# Cricetulus griseus I79_008799 (Mitochondrial-processing peptidase subunit beta)

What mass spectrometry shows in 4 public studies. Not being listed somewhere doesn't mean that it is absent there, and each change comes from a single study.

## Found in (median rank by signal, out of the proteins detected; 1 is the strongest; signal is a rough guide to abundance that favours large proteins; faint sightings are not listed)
• CHO-K1GS cells — rank 540 of 4700 (1 study)
• CHO-K1 cells — rank 1300 of 4400 (3 studies, 890 to 1300)

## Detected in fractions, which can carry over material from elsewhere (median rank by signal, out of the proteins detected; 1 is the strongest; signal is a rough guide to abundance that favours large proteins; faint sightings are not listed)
• CHO cells, subcellular fractions pooled — rank 1000 of 4600 (1 study)